# TG 14:0_32:1

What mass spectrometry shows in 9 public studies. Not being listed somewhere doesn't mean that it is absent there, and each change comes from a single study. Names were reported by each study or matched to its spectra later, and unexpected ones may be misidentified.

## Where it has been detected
• blood plasma (Homo sapiens)  3 studies
• blood serum (Homo sapiens)  1 study
• umbilical cord blood plasma (Homo sapiens)  1 study
• MCF-7 cells (Homo sapiens)  1 study
• T-47D cells (Homo sapiens)  1 study
• A549 cells (Homo sapiens)  1 study
• bone marrow-derived macrophages (Mus musculus)  1 study
• liver (Mus musculus)  1 study

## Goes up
• bone marrow-derived macrophages from male C57BL/6J mice | acetylated LDL preload vs untreated | 6.6× (n=4)
• bone marrow-derived macrophages from male C57BL/6J mice | TLR2 ligand (48 h) vs untreated | 7.5× (n=4)
• bone marrow-derived macrophages from male C57BL/6J mice | TLR3 ligand (48 h) vs untreated | 30× (n=4)
• bone marrow-derived macrophages from male C57BL/6J mice | TLR4 ligand (48 h) vs untreated | 120× (n=4); this study has 7 more such comparisons
• bone marrow-derived macrophages differentiated in culture from C57BL/6J mice | TLR2 ligand (24 h) vs untreated | 2.7× (n=4)
• bone marrow-derived macrophages differentiated in culture from C57BL/6J mice | TLR7 ligand (24 h) vs untreated | 2.8× (n=4)
• bone marrow-derived macrophages differentiated in culture from C57BL/6J mice | TLR9 ligand (24 h) vs untreated | 3.1× (n=4)
• bone marrow-derived macrophages differentiated in culture from C57BL/6J mice | TLR2 ligand (48 h) vs untreated | 12× (n=4); this study has 4 more such comparisons
• bone marrow-derived macrophages from C57BL/6J mice | TLR2 ligand (48 h) vs untreated, wild type | quantified only in WT TLR2 (n=4)
• bone marrow-derived macrophages from C57BL/6J mice | TLR2 ligand (48 h) vs untreated, TRIF knockout | quantified only in TRIFKO TLR2 (n=4)
• bone marrow-derived macrophages from C57BL/6J mice | TLR2 ligand (48 h) vs untreated | 10× (n=4)
• bone marrow-derived macrophages from C57BL/6J mice | TLR3 ligand (48 h) vs untreated | 37× (n=4)
• bone marrow-derived macrophages from C57BL/6J mice | TLR4 ligand (48 h) vs untreated | 54× (n=4)
• bone marrow-derived macrophages from C57BL/6J mice | TLR7 ligand (48 h) vs untreated | 64× (n=4); this study has 2 more such comparisons
• bone marrow-derived macrophages from C57BL/6J mice, wild-type | interferon-beta vs untreated | 2.3× (n=4)
• bone marrow-derived macrophages from C57BL/6J mice, wild-type | interferon-gamma vs untreated | 2.7× (n=4)
• bone marrow-derived macrophages from C57BL/6J mice, wild-type | TLR3 ligand vs untreated | 9.8× (n=4)
• bone marrow-derived macrophages from C57BL/6J mice, wild-type | TLR4 ligand vs untreated | 18× (n=4); this study has 4 more such comparisons
• liver of adult male mice | chronic 10% CCl4 vs olive oil control | 1.6× (n=6)
• human MCF-7 breast cancer cells | giredestrant (2 days) vs DMSO | 1.6× (n=4)
• human MCF-7 breast cancer cells | giredestrant (1 nM, 7 days) vs DMSO | 1.6× (n=4)
• human MCF-7 breast cancer cells | giredestrant plus palbociclib (7 days) vs DMSO | 3× (n=4)

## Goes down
• human T-47D breast cancer cells | giredestrant (1 nM, 7 days) vs DMSO | 1.8× (n=4)
• human T-47D breast cancer cells | palbociclib (200 nM, 7 days) vs DMSO | 1.6× (n=4)
• human T-47D breast cancer cells | giredestrant plus palbociclib (7 days) vs DMSO | 2.3× (n=4)